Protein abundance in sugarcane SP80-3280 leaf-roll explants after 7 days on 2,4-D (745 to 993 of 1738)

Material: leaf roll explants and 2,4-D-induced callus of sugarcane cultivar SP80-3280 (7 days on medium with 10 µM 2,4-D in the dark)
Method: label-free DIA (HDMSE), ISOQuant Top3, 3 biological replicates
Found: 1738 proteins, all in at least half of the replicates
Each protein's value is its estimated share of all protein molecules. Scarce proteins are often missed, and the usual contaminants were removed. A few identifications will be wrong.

rank	gene or accession	description	amount (%)
745	Sspon.04G0005370-1A	ornithine carbamoyltransferase, chloroplastic	0.038
746	Sspon.08G0003190-4D	Oryzain alpha chain	0.038
747	Sspon.04G0035140-1P	NADH dehydrogenase [ubiquinone] 1 alpha subcomplex subunit 9, mitochondrial	0.038
748	Sspon.08G0007650-3C	ras-related protein RIC2	0.038
749	Sspon.01G0032980-1A	U2 small nuclear ribonucleoprotein A'	0.038
750	Sspon.07G0012250-1P	Arginine--tRNA ligase chloroplastic/mitochondrial	0.038
751	Sspon.01G0038840-1B	Imidazole glycerol phosphate synthase hisHF	0.038
752	Sspon.04G0021470-1B	probable cytosolic oligopeptidase A	0.038
753	Sspon.04G0003970-1A	dihydropyrimidine dehydrogenase (NADP(+)), chloroplastic	0.038
754	Sspon.01G0028270-2D	stem-specific protein TSJT1-like	0.038
755	Sspon.02G0034090-1B	40S ribosomal protein S3-1	0.038
756	Sspon.01G0002000-2D	glutathione S-transferase F8, chloroplastic-like	0.038
757	Sspon.07G0004190-1A	Ras-related protein Rab7	0.038
758	Sspon.07G0007390-4D	Putative patellin family protein	0.038
759	Sspon.05G0020020-1A	calcium-binding protein CBP	0.037
760	Sspon.04G0019100-2B	Retrovirus-related Pol polyprotein LINE-1	0.037
761	Sspon.04G0000280-1P	protein BTR1	0.037
762	Sspon.05G0027020-1P	eukaryotic peptide chain release factor GTP-binding subunit ERF3A	0.037
763	Sspon.04G0014600-2B	citrate synthase, glyoxysomal-like	0.037
764	Sspon.01G0025830-1A	probable linoleate 9S-lipoxygenase 4	0.037
765	Sspon.01G0029890-4D	fasciclin-like arabinogalactan protein 16	0.037
766	Sspon.03G0024960-1A	Plasma membrane-associated cation-binding protein 1	0.037
767	Sspon.04G0015280-1A	Coatomer subunit beta'-3	0.037
768	Sspon.02G0009080-1A	3-dehydroquinate synthase, chloroplastic	0.037
769	Sspon.04G0035120-1D	probable voltage-gated potassium channel subunit beta	0.037
770	Sspon.01G0027970-2D	alcohol dehydrogenase 1 isoform X1	0.037
771	Sspon.03G0010040-2B	cytosolic isocitrate dehydrogenase	0.037
772	Sspon.01G0008600-1P	14 kDa zinc-binding protein	0.037
773	Sspon.06G0016170-1P	GDP-mannose 3,5-epimerase 2	0.037
774	Sspon.08G0011080-2B	Protein BOBBER 1	0.037
775	Sspon.08G0022480-1B	20 kDa chaperonin, chloroplastic-like	0.037
776	Sspon.06G0009970-3D	putative glucose-6-phosphate translocator	0.037
777	Sspon.03G0025980-1B	cationic peroxidase SPC4-like	0.037
778	Sspon.02G0008540-2B	Chitin elicitor-binding protein	0.036
779	Sspon.05G0018290-1A	calcium-dependent protein kinase 24	0.036
780	Sspon.04G0014420-2P	peroxidase P7-like	0.036
781	Sspon.06G0022730-1B	Dolichyl-diphosphooligosaccharide--protein glycosyltransferase subunit 2	0.036
782	Sspon.06G0009170-2B	26S proteasome non-ATPase regulatory subunit 8 homolog A	0.036
783	Sspon.03G0016970-2B	peroxiredoxin-2F, mitochondrial	0.036
784	Sspon.02G0010620-1P	Pyruvate dehydrogenase E1 component subunit beta-1, mitochondrial	0.036
785	Sspon.04G0009330-3C	glycerophosphodiester phosphodiesterase GDPDL3	0.036
786	Sspon.01G0029600-1A	ferredoxin--NADP reductase, root isozyme, chloroplastic	0.036
787	Sspon.05G0039230-1D	ferritin-1, chloroplastic	0.036
788	Sspon.07G0012330-1A	peroxidase	0.036
789	Sspon.01G0019110-3C	heterogeneous nuclear ribonucleoprotein 1-like	0.036
790	Sspon.03G0029260-1B	Actin-7	0.036
791	Sspon.01G0019710-1A	Basic transcription factor 3	0.036
792	Sspon.04G0012330-1A	importin beta-like SAD2	0.036
793	Sspon.07G0018170-1A	non-specific lipid-transfer protein 3-like	0.036
794	Sspon.08G0003220-3D	malonyl-CoA:anthocyanidin 5-O-glucoside-6''-O-malonyltransferase	0.036
795	Sspon.08G0016210-1A	5-enolpyruvylshikimate-3-phosphate synthase	0.036
796	Sspon.01G0008860-1T	ricin B-like lectin R40C1	0.036
797	Sspon.03G0000250-1A	60S ribosomal protein L13-2	0.036
798	Sspon.04G0017510-3C	Cullin-associated NEDD8-dissociated protein 1	0.036
799	Sspon.08G0000430-2B	delta(24)-sterol reductase-like	0.036
800	Sspon.04G0013460-1T	cinnamoyl-CoA reductase 1	0.036
801	Sspon.07G0028840-1B	phospholipid transfer protein 1	0.036
802	Sspon.06G0024720-1B	protein mago nashi	0.035
803	Sspon.02G0034720-2C	importin-5 isoform X2	0.035
804	Sspon.08G0023270-1B	pleckstrin homology domain containing, family A	0.035
805	Sspon.08G0000450-3C	putative 4-hydroxy-4-methyl-2-oxoglutarate aldolase 2	0.035
806	Sspon.06G0006290-3D	betaine aldehyde dehydrogenase 2	0.035
807	Sspon.08G0006290-2B	serine/threonine-protein phosphatase 2A 65 kDa regulatory subunit A beta isoform isoform X1	0.035
808	Sspon.08G0005280-1P	RNA-binding (RRM/RBD/RNP motifs) family protein	0.035
809	Sspon.01G0009220-3P	peroxidase 70	0.035
810	Sspon.02G0027210-1A	40S ribosomal protein S6	0.035
811	Sspon.03G0024710-2B	eukaryotic translation initiation factor 3 subunit L-like	0.035
812	Sspon.03G0017970-1A	40S ribosomal protein S5	0.035
813	Sspon.04G0025740-1B	copper transport protein ATX1-like isoform X2	0.035
814	Sspon.05G0009080-1A	2-oxoglutarate-dependent dioxygenase DAO-like	0.035
815	Sspon.03G0016690-1A	isocitrate dehydrogenase	0.035
816	Sspon.01G0033570-1A	Protein EXPORTIN 1A	0.034
817	Sspon.04G0021320-4D	catalase isozyme 3	0.034
818	Sspon.05G0006570-4D	elicitor-responsive protein 3	0.034
819	Sspon.03G0019150-1A	eukaryotic translation initiation factor 3 subunit A	0.034
820	Sspon.01G0024710-1A	Threonine--tRNA ligase mitochondrial 1	0.034
821	Sspon.06G0004560-1A	BAHD acyltransferase DCR	0.034
822	Sspon.01G0005410-1A	Serine--tRNA ligase cytoplasmic	0.034
823	Sspon.03G0022710-1A	eukaryotic translation initiation factor 3 subunit A	0.034
824	Sspon.04G0011690-1A	isoleucine--tRNA ligase, cytoplasmic	0.034
825	Sspon.02G0031490-1A	pyruvate dehydrogenase E1 component subunit beta-3, chloroplastic	0.034
826	Sspon.07G0019530-1A	probable L-ascorbate peroxidase 6, chloroplastic/mitochondrial	0.034
827	Sspon.04G0011740-1A	acetolactate synthase	0.034
828	Sspon.04G0021090-2D	RuBisCO large subunit-binding protein subunit beta, chloroplastic	0.034
829	Sspon.07G0013160-2B	sulfite oxidase-like	0.034
830	Sspon.01G0010410-1A	10 kDa chaperonin, mitochondrial-like	0.034
831	Sspon.01G0052030-1P	cysteine-rich repeat secretory protein 55	0.034
832	Sspon.05G0002840-2B	BAG family molecular chaperone regulator 1	0.034
833	Sspon.04G0014520-1A	60S ribosomal protein L11	0.034
834	Sspon.02G0029050-4D	osmotin-like protein	0.034
835	Sspon.04G0001460-1A	transmembrane 9 superfamily member 11-like	0.034
836	Sspon.07G0006260-1A	coatomer subunit zeta-1	0.034
837	Sspon.01G0026140-2B	succinate dehydrogenase subunit 5, mitochondrial	0.033
838	Sspon.02G0021670-3C	ricin-like	0.033
839	Sspon.04G0007220-4D	cytochrome b5-like	0.033
840	Sspon.06G0000200-2D	puromycin-sensitive aminopeptidase	0.033
841	Sspon.02G0021670-1A	ricin-like	0.033
842	Sspon.06G0003910-1A	proteasome subunit alpha type-7-A	0.033
843	Sspon.04G0010390-4P	probable L-ascorbate peroxidase 7, chloroplastic	0.033
844	Sspon.02G0023160-1A	methylmalonate-semialdehyde dehydrogenase [acylating], mitochondrial	0.033
845	Sspon.08G0022550-1B	probable cinnamyl alcohol dehydrogenase 1	0.033
846	Sspon.08G0004370-1A	V-type proton ATPase catalytic subunit A	0.033
847	Sspon.01G0020890-1A	membrane steroid-binding protein 1-like	0.033
848	Sspon.08G0011680-1A	peroxisomal multifunctional enzyme type 2	0.033
849	Sspon.07G0002550-3C	glutamate synthase 2	0.033
850	Sspon.04G0017580-1A	thiosulfate/3-mercaptopyruvate sulfurtransferase 1, mitochondrial	0.033
851	Sspon.05G0037440-1D	26S proteasome non-ATPase regulatory subunit 1 homolog A-like isoform X2	0.033
852	Sspon.07G0006510-4D	Aldo-keto reductase family 4 member C9	0.033
853	Sspon.02G0053710-1C	26S proteasome non-ATPase regulatory subunit 11 homolog	0.033
854	Sspon.02G0054570-2D	unnamed protein product	0.033
855	Sspon.08G0004240-1A	haloacid dehalogenase-like hydrolase domain-containing protein 3	0.033
856	Sspon.06G0032670-1C	zerumbone synthase-like	0.033
857	Sspon.08G0024530-1B	OB-fold nucleic acid binding domain containing protein	0.033
858	Sspon.07G0015180-1A	Glutathione S-transferase DHAR2	0.032
859	Sspon.04G0026080-2D	cysteine proteinase 1	0.032
860	Sspon.08G0024390-1P	proteasome subunit beta type-7-A-like	0.032
861	Sspon.01G0023340-1A	Serpin-ZXA-like	0.032
862	Sspon.02G0007340-1A	COP9 signalosome complex subunit 7 isoform X3	0.032
863	Sspon.03G0001660-1A	stromal 70 kDa heat shock-related protein, chloroplastic-like	0.032
864	Sspon.02G0005840-3C	probable V-type proton ATPase subunit H	0.032
865	Sspon.03G0016680-2B	mitochondrial import receptor subunit TOM40-1	0.032
866	Sspon.04G0014460-2B	peroxidase P7-like	0.032
867	Sspon.02G0003400-2B	alanine aminotransferase 2	0.032
868	Sspon.01G0048460-1P	vesicle-associated membrane protein 721	0.032
869	Sspon.03G0018310-2B	isoflavone reductase homolog IRL	0.032
870	Sspon.03G0013610-1A	peroxidase 72-like	0.032
871	Sspon.04G0001370-3D	pyrophosphate-energized vacuolar membrane proton pump-like	0.032
872	Sspon.07G0012270-4D	Fasciclin-like arabinogalactan protein 2	0.032
873	Sspon.08G0011000-4D	probable glutathione S-transferase DHAR2, chloroplastic	0.032
874	Sspon.07G0013790-1A	aspartic proteinase	0.032
875	Sspon.07G0027200-1B	enoyl-[acyl-carrier-protein] reductase	0.032
876	Sspon.04G0012080-1A	2-oxoglutarate-dependent dioxygenase DAO	0.032
877	Sspon.03G0022530-1A	glutaminyl-tRNA synthetase	0.032
878	Sspon.07G0027970-2D	Ubiquitin-activating enzyme E1 2	0.032
879	Sspon.03G0003410-1A	ruvB-like protein 1	0.032
880	Sspon.08G0010800-1A	Pyrophosphate--fructose 6-phosphate 1-phosphotransferase subunit beta	0.032
881	Sspon.03G0042170-2D	1-aminocyclopropane-1-carboxylate oxidase 1	0.032
882	Sspon.01G0031120-2D	mitochondrial Rho GTPase 1	0.032
883	Sspon.05G0002510-1A	coatomer subunit epsilon-1	0.032
884	Sspon.02G0003020-1A	40S ribosomal protein S9-2-like	0.032
885	Sspon.01G0012810-4D	3-oxo-Delta(4,5)-steroid 5-beta-reductase	0.032
886	Sspon.01G0040510-1P	protein SPIRAL1-like 1	0.032
887	Sspon.08G0010120-1A	aldehyde dehydrogenase family 2 member B7, mitochondrial-like	0.032
888	Sspon.01G0026910-1A	exportin-2	0.032
889	Sspon.01G0021230-1A	probable serine protease EDA2	0.032
890	Sspon.05G0033160-1C	60S acidic ribosomal protein P2A	0.031
891	Sspon.04G0007720-1P	ATP-dependent Clp protease proteolytic subunit	0.031
892	Sspon.02G0017180-2C	pyrophosphate--fructose 6-phosphate 1-phosphotransferase subunit alpha-like	0.031
893	Sspon.03G0016300-1A	pentatricopeptide repeat-containing protein At1g80270, mitochondrial-like	0.031
894	Sspon.07G0000350-1A	Hypersensitive-induced response protein-like protein 1	0.031
895	Sspon.05G0031660-1C	Anthocyanidin reductase	0.031
896	Sspon.06G0010530-1A	valine--tRNA ligase, mitochondrial 1	0.031
897	Sspon.01G0011010-1A	Putative SAP DNA-binding domain family protein isoform 1	0.031
898	Sspon.01G0008650-2B	mitochondrial import receptor subunit TOM40-1	0.031
899	Sspon.03G0019480-1A	Bowman-Birk type wound-induced proteinase inhibitor WIP1 precursor	0.031
900	Sspon.01G0019080-1P	chaperonin CPN60-1, mitochondrial-like	0.031
901	Sspon.08G0015320-1A	eukaryotic translation initiation factor 1A	0.031
902	Sspon.01G0025080-2C	acidic leucine-rich nuclear phosphoprotein 32-related protein 2	0.031
903	Sspon.02G0012610-1A	glucose-6-phosphate isomerase 1, chloroplastic	0.031
904	Sspon.05G0017040-1A	Chitinase 2	0.031
905	Sspon.08G0001950-1A	Delta-aminolevulinic acid dehydratase, chloroplastic	0.031
906	Sspon.03G0010240-1A	GTP-binding nuclear protein Ran-2	0.031
907	Sspon.02G0011880-3D	nuclear transcription factor Y subunit C-6	0.031
908	Sspon.07G0000980-1A	Cysteine--tRNA ligase 1 cytoplasmic	0.031
909	Sspon.05G0011250-2P	putative snRK/SAPK family protein kinase	0.031
910	Sspon.03G0000580-1A	dolichyl-diphosphooligosaccharide--protein glycosyltransferase subunit 2	0.031
911	Sspon.08G0002020-1A	probable glutathione S-transferase	0.03
912	Sspon.06G0006030-1A	NADH-ubiquinone oxidoreductase 20.9 kDa subunit-like	0.03
913	Sspon.01G0047800-1B	calreticulin-like	0.03
914	Sspon.03G0024540-2B	reticulon-like protein B1	0.03
915	Sspon.08G0021760-1B	pyrophosphate--fructose 6-phosphate 1-phosphotransferase subunit beta	0.03
916	Sspon.07G0009570-3C	UDP-glucuronic acid decarboxylase 4	0.03
917	Sspon.08G0013070-1A	Monocopper oxidase-like protein SKU5	0.03
918	Sspon.01G0019080-2P	chaperonin CPN60-1, mitochondrial-like	0.03
919	Sspon.06G0001820-2C	aminoacylase-1	0.03
920	Sspon.05G0008110-3C	protein HEAT INTOLERANT 4-like	0.03
921	Sspon.03G0011900-1P	RGG repeats nuclear RNA binding protein A-like	0.03
922	Sspon.06G0004970-1A	Activator of 90 kDa heat shock protein ATPase	0.03
923	Sspon.07G0026880-3D	UDP-glucosyltransferase UGT13248-like	0.03
924	Sspon.08G0025330-1C	polyubiquitin isoform X19	0.03
925	Sspon.03G0022050-1A	2-hydroxyacyl-CoA lyase	0.03
926	Sspon.02G0032270-2C	malate dehydrogenase, glyoxysomal	0.03
927	Sspon.01G0033440-1A	Outer envelope pore protein 24, chloroplastic-like	0.029
928	Sspon.01G0010070-1A	beta-adaptin-like protein C	0.029
929	Sspon.08G0030590-1D	aspartyl protease family protein At5g10770	0.029
930	Sspon.07G0010260-2B	protein EARLY RESPONSIVE TO DEHYDRATION 15-like	0.029
931	Sspon.08G0011550-3T	12-oxophytodienoate reductase 1-like	0.029
932	Sspon.03G0015550-1A	universal stress protein	0.029
933	Sspon.01G0000620-2B	actin-related protein 4	0.029
934	Sspon.07G0032490-2D	USP family protein	0.029
935	Sspon.08G0022630-1B	60S ribosomal protein L19-1-like	0.029
936	Sspon.03G0001620-2B	signal recognition particle subunit SRP72	0.029
937	Sspon.06G0002790-2B	Transmembrane emp24 domain-containing protein p24beta2	0.029
938	Sspon.05G0026250-1B	putative mediator of RNA polymerase II transcription subunit 37c	0.029
939	Sspon.02G0004250-1A	ras GTPase-activating protein-binding protein 2	0.029
940	Sspon.08G0024390-1B	proteasome subunit beta type-7-A-like	0.029
941	Sspon.08G0022510-1B	3-oxoacyl-[acyl-carrier-protein] synthase I, chloroplastic	0.029
942	Sspon.03G0021940-1P	Retrovirus-related Pol polyprotein LINE-1	0.029
943	Sspon.04G0018960-1A	probable ATP synthase 24 kDa subunit, mitochondrial	0.029
944	Sspon.05G0036980-1D	V-type proton ATPase subunit D	0.029
945	Sspon.03G0009040-1P	dynamin-related protein 5A	0.029
946	Sspon.03G0023910-1A	small nuclear ribonucleoprotein E	0.029
947	Sspon.04G0011780-1P	gamma carbonic anhydrase-like 2, mitochondrial	0.029
948	Sspon.08G0013440-3D	pyrophosphate-energized vacuolar membrane proton pump	0.029
949	Sspon.07G0005730-1A	40S ribosomal protein S26	0.029
950	Sspon.02G0000500-2P	26S proteasome regulatory subunit 4 homolog	0.029
951	Sspon.07G0000500-2B	plasminogen activator inhibitor 1 RNA-binding protein	0.028
952	Sspon.03G0034910-1B	Peroxidase 24 precursor	0.028
953	Sspon.03G0033360-1B	probable anion transporter 4, chloroplastic	0.028
954	Sspon.03G0009530-1P	ribokinase	0.028
955	Sspon.07G0007790-3C	Rab GDP dissociation inhibitor alpha	0.028
956	Sspon.03G0009580-1P	eukaryotic translation initiation factor 3 subunit D-like	0.028
957	Sspon.04G0003110-1A	annexin p35	0.028
958	Sspon.01G0034020-2D	beta-galactosidase 6	0.028
959	Sspon.06G0014070-1A	probable bifunctional methylthioribulose-1-phosphate dehydratase/enolase-phosphatase E1	0.028
960	Sspon.01G0051970-1C	heat shock cognate 70 kDa protein 2	0.028
961	Sspon.02G0023360-4D	tryptophan synthase alpha chain	0.028
962	Sspon.07G0008450-1A	alpha/beta-Hydrolases superfamily protein	0.028
963	Sspon.07G0004050-2B	vesicle-fusing ATPase	0.028
964	Sspon.03G0032500-1B	acetyltransferase 1-like protein	0.028
965	Sspon.05G0013270-1A	RNA-binding protein-like	0.028
966	Sspon.03G0028970-1B	probable pectinesterase/pectinesterase inhibitor 51	0.028
967	Sspon.04G0005100-1A	heat shock 70 kDa protein 17	0.028
968	Sspon.03G0012910-1A	carbamoyl-phosphate synthase large chain, chloroplastic	0.028
969	Sspon.04G0004930-2B	Ribose-phosphate pyrophosphokinase 4	0.028
970	Sspon.04G0023800-1B	probable phospholipid hydroperoxide glutathione peroxidase	0.028
971	Sspon.08G0011400-1A	protein PHOSPHATE-INDUCED 1 homolog	0.027
972	Sspon.01G0032350-1A	prohibitin-1, mitochondrial-like	0.027
973	Sspon.03G0035610-1B	transmembrane protein 214-A	0.027
974	Sspon.01G0032530-1A	60S ribosomal protein L17	0.027
975	Sspon.03G0016720-2B	argonaute4a	0.027
976	Sspon.03G0011310-1A	Acyl transferase 9	0.027
977	Sspon.03G0009210-1P	ubiquitin-conjugating enzyme E2 36	0.027
978	Sspon.08G0011900-4D	triacylglycerol lipase OBL1-like	0.027
979	Sspon.04G0002660-1P	mitochondrial phosphate carrier protein 3, mitochondrial-like	0.027
980	Sspon.01G0031190-1P	leucine aminopeptidase	0.027
981	Sspon.02G0022630-2B	DEAD-box ATP-dependent RNA helicase 52B-like	0.027
982	Sspon.05G0005770-2B	T-complex protein 1 subunit alpha	0.027
983	Sspon.02G0028680-3C	probable prefoldin subunit 3	0.027
984	Sspon.02G0005150-1A	HOPM interactor 7	0.027
985	Sspon.02G0019300-1A	trans-cinnamate 4-monooxygenase	0.027
986	Sspon.06G0006290-2C	aminoaldehyde dehydrogenase 1b	0.027
987	Sspon.03G0022180-1A	eukaryotic translation initiation factor 3 subunit M-like	0.027
988	Sspon.01G0016840-1A	phosphoenolpyruvate carboxykinase (ATP)	0.027
989	Sspon.07G0034100-1C	2-alkenal reductase (NADP(+)-dependent)-like	0.027
990	Sspon.07G0009770-2B	NADP-dependent malic enzyme 3	0.027
991	Sspon.03G0014960-1A	dihydrolipoyl dehydrogenase 1, mitochondrial	0.027
992	Sspon.05G0013240-1A	3-oxoacyl-[acyl-carrier-protein] reductase 4-like	0.027
993	Sspon.07G0003890-1A	mitochondrial-processing peptidase subunit alpha-like	0.027